## Large ribosomal subunit protein mL50 (Mrpl50), Mus musculus [Q8VDT9]

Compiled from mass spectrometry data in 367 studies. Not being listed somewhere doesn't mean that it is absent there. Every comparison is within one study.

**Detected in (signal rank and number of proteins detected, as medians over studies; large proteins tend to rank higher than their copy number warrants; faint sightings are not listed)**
- intestinal epithelial cells	#670 of 7300 (1 study)
- intestinal crypts	#650 of 4100 (1 study)
- colon epithelium (Mus musculus with Citrobacter rodentium)	#920 of 6300 (1 study)
- C2C12 myotubes	#1000 of 5300 (2 studies, 670 to 1400)
- hepatocytes	#1100 of 5300 (4 studies, 320 to 2100)
- pancreatic cancer cells	#1300 of 7100 (1 study)
- BMA3.1A7 cells	#1200 of 5500 (1 study)
- cardiomyocytes	#1200 of 5800 (2 studies, 1200 to 1300)
- E0771 cells	#1400 of 6000 (1 study)
- hematopoietic progenitor cells	#1500 of 6600 (1 study)
- primary hepatocytes	#1300 of 4900 (2 studies, 450 to 2100)
- colon epithelial cells	#1400 of 5800 (4 studies, 1300 to 2900)
- intestine	#1600 of 7800 (2 studies, 1100 to 2200)
- KP-1 cells	#1100 of 3600 (1 study)
- J774A.1 cells	#1500 of 5900 (1 study)
- right ventricle	#1400 of 4900 (3 studies, 1200 to 1900)
- brown adipose tissue	#1500 of 5300 (7 studies, 1000 to 3700)
- left ventricle	#1500 of 4800 (5 studies, 1200 to 1600)
- renal proximal tubule cells	#960 of 2000 (1 study)
- large intestine	#1800 of 7300 (1 study)
- Neuro-2a cells	#1800 of 6900 (3 studies, 1400 to 3900)
- muscle-tendon junction	#1300 of 3400 (1 study)
- heart left ventricle	#1400 of 4200 (1 study)
- heart	#1400 of 4000 (26 studies, middle half 1100 to 1800)
- CD8+ T cells	#1900 of 6700 (10 studies, middle half 1900 to 2900)
- immortalized bone marrow-derived macrophages	#1800 of 5700 (2 studies, 1100 to 2400)
- diaphragm	#1900 of 6100 (1 study)
- left atrium	#1800 of 5500 (1 study)
- pluripotent stem cells	#2000 of 7000 (1 study)
- heart infarct border zone	#1300 of 2900 (1 study)
- cultured hippocampal neurons	#1700 of 4400 (1 study)
- pancreatic cancer organoids	#1800 of 5100 (1 study)
- neuroblastoma tumor	#2400 of 8200 (2 studies, 2300 to 2600)
- cardiac outflow tract	#2100 of 6200 (1 study)
- Pfa1 cells	#1700 of 4100 (1 study)
- jejunum	#2200 of 6700 (2 studies)
- hepatoma cells	#2500 of 8600 (1 study)
- colon	#2500 of 8200 (4 studies, 2100 to 2900)
- small cell lung cancer cells	#2100 of 5700 (1 study)
- splenic red pulp macrophages	#2200 of 6400 (1 study)
- RAW264.7 cells	#2100 of 5700 (2 studies, 1600 to 2700)
- B16-F10 cells	#2500 of 7400 (1 study)
- fetal liver HSPCs	#1800 of 3800 (1 study)
- intestinal organoids	#2100 of 5300 (2 studies, 2000 to 2300)
- pancreatic epithelial cells	#2200 of 5400 (1 study)
- glomerulus	#2400 of 6300 (3 studies, 1200 to 2400)
- right atrium	#2200 of 5500 (1 study)
- muscle stem cells	#2500 of 6900 (1 study)
- KPK cells	#1900 of 3700 (1 study)
- mast cells	#2500 of 6600 (1 study)
- MEF cells	#2300 of 5100 (1 study)
- Hoxb8-derived macrophages	#2300 of 5100 (2 studies, 1600 to 3000)
- embryonic cerebral cortex	#2500 of 6200 (2 studies, 2300 to 2700)
- skeletal muscle	#2000 of 3800 (7 studies, 1300 to 2700)
- liver	#2300 of 5300 (59 studies, middle half 2000 to 2900)
- osteoclasts	#1900 of 3400 (1 study)
- kidney	#2500 of 5800 (18 studies, middle half 1800 to 2800)
- gonadal white adipocytes	#2900 of 7600 (1 study)
- Y1 cells	#1900 of 3400 (1 study)
- spinal cord stem cell cultures	#2900 of 7700 (1 study)
- cerebellum	#2600 of 6500 (2 studies, 2300 to 2900)
- stomach	#2900 of 7700 (3 studies, 2300 to 3300)
- BV-2 cells	#2600 of 6200 (3 studies, 2300 to 2800)
- subcutaneous white adipose tissue	#2800 of 7100 (2 studies, 2500 to 3100)
- gonadal adipose tissue	#2700 of 6400 (1 study)
- CD4+ T cells	#2800 of 7100 (7 studies, 2100 to 4600)
- Hoxb8 progenitor cells	#2300 of 4800 (1 study)
- primary myoblasts	#2400 of 5000 (2 studies, 2100 to 2700)
- AML12 cells	#2600 of 5800 (2 studies, 2400 to 2800)
- liver-recruited macrophages	#2400 of 4600 (1 study)
- cortical neurons	#2700 of 6000 (5 studies, 2400 to 4700)
- ovary	#3100 of 7900 (1 study)
- retina	#2700 of 6100 (2 studies, 1700 to 3800)
- kidney medullary cells	#2300 of 4200 (1 study)
- LM3 cells	#2700 of 5800 (1 study)
- MIN6 cells	#3200 of 8300 (1 study)
- small intestine	#2800 of 6000 (2 studies, 2700 to 2800)
- gastrocnemius muscle	#2300 of 4100 (3 studies, 1900 to 2800)
- embryonic fibroblasts	#2900 of 6700 (14 studies, middle half 2300 to 3500)
- Hepa 1-6 cells	#3200 of 7800 (1 study)
- morula	#2100 of 3300 (1 study)
- IMG microglial cells	#3300 of 7700 (2 studies, 3000 to 3600)
- spleen	#3400 of 8300 (5 studies, 2600 to 5100)
- Ba/F3 cells	#2900 of 5700 (1 study)
- reprogrammed hepatocytes	#2400 of 3800 (1 study)
- brain	#3200 of 6900 (17 studies, middle half 2800 to 3800)
- quadriceps muscle	#2500 of 4200 (2 studies, 2000 to 3000)
- blood progenitor cells	#3500 of 8300 (1 study)
- LLC cells	#2900 of 5500 (1 study)
- C2C12 cells	#3100 of 6100 (2 studies, 2900 to 3300)
- proximal colon	#3100 of 5900 (1 study)
- pancreatic islets	#3400 of 7200 (2 studies, 2800 to 3900)
- embryonic stem cells	#2900 of 5200 (19 studies, middle half 2000 to 3100)
- activated splenocytes	#2800 of 5000 (1 study)
- MutuDC cells	#3200 of 6400 (1 study)
- blastocyst	#2700 of 4400 (3 studies, 2100 to 3500)
- muscle	#2400 of 3500 (1 study)
- NIH-3T3 cells	#3200 of 6200 (4 studies, 1900 to 4000)
- B cells	#3300 of 6800 (2 studies, 2600 to 4100)
- tendon	#2400 of 3600 (1 study)
- GT1-7 cells	#2500 of 3700 (1 study)
- MH22a cells	#3200 of 6300 (1 study)
- cytotoxic T cells	#3300 of 6600 (5 studies, 2700 to 4200)
- T cells	#3400 of 6800 (2 studies, 3100 to 3600)
- cecum	#2700 of 4200 (1 study)
- bEnd.3 cells	#3000 of 5300 (2 studies, 2700 to 3400)
- thymus	#3100 of 5700 (2 studies, 2000 to 4300)
- preCFU-E bone marrow progenitors	#2800 of 4400 (1 study)
- hippocampus	#3100 of 5400 (10 studies, middle half 2700 to 3600)
- peritoneal macrophages	#3500 of 6800 (1 study)
- colon (Mus musculus with Citrobacter rodentium)	#2900 of 4700 (1 study)
- brain endothelial cells	#3400 of 6400 (2 studies, 2900 to 3800)
- macrophages	#3100 of 5500 (2 studies, 2700 to 3500)
- alveolar macrophages	#2700 of 4000 (1 study)
- soleus muscle	#3000 of 4800 (5 studies, 780 to 3400)
- B16 cells	#3200 of 5600 (1 study)
- bone marrow-derived macrophages	#3400 of 6300 (3 studies, 1500 to 3700)
- cerebral cortex	#3600 of 7000 (5 studies, 2000 to 4600)
- dorsal root ganglion	#3800 of 7900 (3 studies, 2800 to 3900)
- activated B cells	#3900 of 7800 (2 studies, 3700 to 4000)
- hippocampal neurons	#3800 of 7300 (2 studies, 3000 to 4600)
- fibroblasts	#3600 of 6400 (2 studies, 2900 to 4200)
- mIMCD-3 cells	#3100 of 4700 (1 study)
- prefrontal cortex	#3700 of 6400 (1 study)
- distal colon	#3500 of 6000 (1 study)
- lung fibroblasts	#3900 of 7100 (1 study)
- marginal zone B cells	#3200 of 4900 (1 study)
- splenic marginal zone B cells	#3200 of 4900 (1 study)
- retinal progenitor cells	#3200 of 4700 (1 study)
- bone marrow	#4100 of 7600 (2 studies, 3700 to 4500)
- lung adenocarcinoma cells	#3500 of 5500 (1 study)
- bone marrow inflammatory monocytes	#3900 of 6700 (1 study)
- lymph node T cells	#4000 of 7000 (1 study)
- astrocytes	#3900 of 6800 (2 studies, 3800 to 4000)
- spermatogonia	#4200 of 7300 (1 study)
- pericytes	#3500 of 5000 (1 study)
- ileum	#3800 of 6100 (1 study)
- hypothalamus	#4200 of 7100 (3 studies, 1700 to 4700)
- striatum	#4200 of 7200 (2 studies, 3300 to 5200)
- spermatocytes	#4200 of 7000 (1 study)
- kidney tubules	#3900 of 6100 (2 studies, 3400 to 4500)
- adipose tissue	#4100 of 6500 (1 study)
- embryo head	#4300 of 7400 (1 study)
- microglia	#3900 of 6000 (3 studies, 3300 to 4300)
- neural stem cells	#4100 of 6500 (2 studies, 2200 to 6000)
- pancreas	#4400 of 7400 (2 studies, 3400 to 5400)
- femur	#4000 of 6200 (1 study)
- Th2 cells	#4400 of 7200 (1 study)
- forearm bone	#4100 of 6400 (1 study)
- somites	#4500 of 7500 (1 study)
- round spermatids	#4400 of 7000 (1 study)
- Th17 cells	#4100 of 6000 (1 study)
- thalamus	#5000 of 8800 (1 study)
- ML-1 cells	#4600 of 7100 (1 study)
- γδT17 cells	#4200 of 6100 (1 study)
- pelvis	#4300 of 6100 (1 study)
- anterior presomitic mesoderm	#4800 of 7500 (1 study)
- testis	#5300 of 8400 (3 studies, 4400 to 6400)
- posterior presomitic mesoderm	#5000 of 7400 (1 study)
- glomeruli	#6100 of 9700 (1 study)
- visceral adipose tissue	#5800 of 8700 (1 study)
- subcutaneous adipose tissue	#5800 of 8700 (1 study)

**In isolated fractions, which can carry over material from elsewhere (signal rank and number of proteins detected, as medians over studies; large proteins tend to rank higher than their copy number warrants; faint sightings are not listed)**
- kidney, nuclear extract	#690 of 7200 (1 study)
- heart, mitochondria	#360 of 1300 (1 study)
- liver, nuclear extract	#880 of 6500 (1 study)
- brown adipose tissue, mitochondria	#1000 of 4300 (1 study)
- bone marrow, membranes	#1500 of 8500 (1 study)
- mesothelial cells, membranes	#1400 of 6000 (1 study)
- embryonic stem cells, nucleus	#1800 of 6700 (1 study)
- liver, cytoplasm	#1900 of 6600 (1 study)

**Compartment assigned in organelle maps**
- mitochondrion	cortical neurons, primary neurons, liver, E14TG2a cells

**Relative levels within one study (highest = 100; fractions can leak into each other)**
- left ventricle 100, left atrium 71, right ventricle 58, right atrium 44
- kidney 100, thymus 59, lung 55, spleen 32
- BV-2 cells 100, microglia 19
- kidney 100, liver 81, brain 42
- heart 100, liver 63, skeletal muscle 50, kidney 49, down to lung 7
- dorsal spinal cord 100, dorsal root ganglion 61
- fractions of 4T1 cells: motile vesicles 100, blebbisomes 72, 2800 g pellet 20, large extracellular vesicles 4, down to small extracellular vesicles 1

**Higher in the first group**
- primary B cells from mouse lymph nodes | activated vs naive | 4-fold (n=3)
- B cells purified from lymph nodes of adult C57BL/6 mice | anti-CD40 (40 h) vs naive | 2.7-fold (n=3)
- B cells purified from lymph nodes of adult C57BL/6 mice | anti-CD40 + IL-4 (40 h) vs naive | 2.4-fold (n=3)
- B cells purified from lymph nodes of adult C57BL/6 mice | anti-IgM (40 h) vs naive | 3.2-fold (n=3)
- B cells purified from lymph nodes of adult C57BL/6 mice | anti-IgM + anti-CD40 (40 h) vs naive | 3.4-fold (n=3); this study has 2 more such comparisons
- biceps femoris muscle of young mice | voluntary wheel running vs sedentary, male mice at ZT4 | 1.6-fold (n=3)
- blastocysts from C57BL/6J female x PWK/PhJ male mice, cultured in vitro from 8-cell embryos vs full-grown oocytes of C57BL/6J female mice | blastocyst vs full-grown oocyte | quantified only in Blastocyst (n=2)
- primary CD4+ T cells from mice transduced with an empty vector | CD3/CD28 activation for 24 h vs non-stimulated, empty vector | 1.5-fold (n=4)
- primary CD4+ T cells from mice transduced with an empty vector | CD3/CD28 activation for 48 h vs non-stimulated, empty vector | 2-fold (n=4)
- mouse embryonic fibroblasts and early iPSC colonies during reprogramming with Yamanaka factors | CYLD-deficient vs wild-type, day 3 of reprogramming | 2.2-fold (n=3)
- mouse embryonic fibroblasts and early iPSC colonies during reprogramming with Yamanaka factors | CYLD-deficient vs wild-type, day 4 of reprogramming | 2.7-fold (n=3)
- mouse embryonic fibroblasts and early iPSC colonies during reprogramming with Yamanaka factors | day 3 vs day 0 of reprogramming, CYLD-deficient | 2.5-fold (n=3)
- gastrocnemius muscle of adult male mice | COX10 knockout vs wild type | 3.1-fold (n=3)
- Percoll-purified mitochondria from hearts of mice | Lrpprc knockout vs control | 2.3-fold (n=3)
- immortalized mouse macrophages (wild type) | LPS (6 h) vs untreated | 4.2-fold (n=3)
- immortalized mouse macrophages (wild type) | LPS (24 h) vs untreated | 5-fold (n=3)
- intestinal epithelial cells isolated from the colon of mice | wild-type Citrobacter rodentium infection vs uninfected | 1.3-fold (n=2)
- kidney of C57BL/6J mice | 4 weeks vs 1 week of age | 1.6-fold (n=10)
- liver of mice | liver-specific Lonp1 knockout vs wild type | 1.8-fold (n=3)
- liver of male C57BL/6J mice | cold (5 °C) vs thermoneutral (30 °C), 3 weeks | 1.5-fold (n=8)
- liver of mice | long-acting glucagon analogue vs vehicle, chow diet | 1.7-fold (n=4)
- phagosomes isolated from RAW264.7 mouse macrophages | IFN-γ activation vs resting | quantified only in IFN-γ (n=3)
- subcutaneous white adipose tissue of male C57BL/6J mice | cold (5 °C) vs thermoneutral (30 °C), 3 weeks | 3.1-fold (n=5)

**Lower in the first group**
- splenic follicular B cells from mice, sorted and activated in culture with anti-IgM and IL-4 for 24 h | Myc knockout vs control | 1.6-fold (n=3)
- membrane fraction of bone marrow cells from INR leukemic mice co-cultured with bone marrow endothelial cells | Compound 27 Elovl1 inhibitor (7 days) vs vehicle | 2.3-fold (n=3)
- C2C12 mouse myotubes | sorafenib vs DMSO | 1.8-fold (n=3)
- in vitro activated cytotoxic T lymphocytes from mouse, maintained in IL-2 | Usp30 knockout vs wild type, IL-2 maintained | 6.4-fold (n=4)
- in vitro activated cytotoxic T lymphocytes from mouse, maintained in IL-2 | Usp30 knockout vs wild type, both restimulated with anti-CD3 for 4.5 h | 4.1-fold (n=4)
- in vitro activated cytotoxic T lymphocytes from mouse, maintained in IL-2 | Usp30 knockout vs wild type, both restimulated with anti-CD3 for 4.5 h plus cycloheximide | 5.7-fold (n=4)
- in vitro activated cytotoxic T lymphocytes from mouse, maintained in IL-2 | cycloheximide vs none, during 4.5 h anti-CD3 restimulation, Usp30 knockout | 1.8-fold (n=4)
- ribosome-associated proteins enriched by RAPIDASH from mouse E14 embryonic stem cells vs ribosome-containing sucrose cushion pellet from mouse E14 embryonic stem cells | RAPIDASH eluate vs sucrose cushion pellet | 1.4-fold (n=3)
- ultrapure mitochondria isolated from hearts of 17-week-old mice | Ssbp1 knockout vs control | 1.5-fold (n=5)
- Percoll-purified mitochondria from hearts of mice | Polrmt knockout vs control | 4.4-fold (n=9)
- Percoll-purified mitochondria from hearts of mice | Twnk knockout vs control | quantified only in Twnk control (n=3)
- immortalized bone-marrow-derived macrophages from mice | Pam3CSK4 priming then transfected lipid IVa vs untreated | quantified only in Untreated (n=3)
- kidney of adult male C57BL/6 mice | sepsis-associated acute kidney injury vs sepsis without kidney injury, both 24 h after LPS | 1.5-fold (n=6)
- liver tissue of adult male C57BL/6N mice on a chow diet | IMT vs vehicle, both on a chow diet | 4.2-fold (n=3)
- liver tissue of adult male C57BL/6N mice on a high-fat diet | IMT vs vehicle, both on a high-fat diet | 4.2-fold (n=3)
- ultrapure mitochondria isolated from liver of adult male C57BL/6N mice on a chow diet | IMT vs vehicle, both on a chow diet | 4.5-fold (n=3)
- ultrapure mitochondria isolated from liver of adult male C57BL/6N mice on a high-fat diet | IMT vs vehicle, both on a high-fat diet | 3.9-fold (n=3)
- cytoplasmic fraction of livers from 3-month-old C57BL/6 mice | hepatocyte-specific Atg7 knockout vs control | 1.6-fold
- mouse macrophages in culture | Neisseria OMVs (50 µg/mL, 24 h) vs PBS | 1.6-fold (n=3)
- mouse MH22a hepatoma cells | tirapazamine-resistant subline (kept in 5 µM tirapazamine) vs parental line | 1.4-fold (n=3)
- oocytes isolated from mouse ovaries | postnatal day 15 vs day 10 | 2-fold (n=6)
- skeletal muscle of C57BL/6N mice | CAG-TFAM overexpression vs control | 3.6-fold (n=4)
- back skin of adult mice | zileuton vs vehicle gel, both with imiquimod | 1.7-fold (n=6)
- splenic B cells from adult C57BL/6J mice | fluvastatin pre-treatment vs none, both LPS + IL-4 in normal medium | 1.7-fold (n=4)

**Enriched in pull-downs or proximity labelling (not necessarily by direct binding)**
- streptavidin pull-downs from mouse cells expressing ectromelia virus C15 protein constructs | C15-TurboID proximity labeling vs 802-TurboID control | 2.2-fold (n=5)

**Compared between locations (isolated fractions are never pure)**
- extracellular vesicles from mouse 4T1 breast cancer cells | MoVes vs small EVs | 130-fold higher (n=3)
- extracellular vesicles from mouse 4T1 breast cancer cells | MoVes vs large EVs | 19-fold higher (n=3)
- Mus musculus | distal vs proximal colon epithelium | 1.9-fold higher (n=4)
- Mus musculus | dorsal spinal cord vs dorsal root ganglia | 1.6-fold higher (n=6)
- Mus musculus | kidney vs brain | 2.3-fold higher (n=2)
- Mus musculus nuclear extract | kidney vs liver, ZT7 | 1.8-fold higher (n=3)
- Mus musculus | Lgr5-high cells vs Lgr5-low cells | 1.5-fold lower (n=12)
- Mus musculus | liver vs brain | 1.9-fold higher (n=2)
- Mus musculus | lung vs kidney | 2.1-fold lower (n=3)
- Mus musculus nuclear extract | lung vs liver, ZT7 | 2.3-fold lower (n=3)
- Mus musculus nuclear extract | lung vs liver, ZT10 | 4-fold lower (n=3)
- Mus musculus | epithelial cell-enriched fraction vs whole jejunum tissue | 1.5-fold higher (n=9)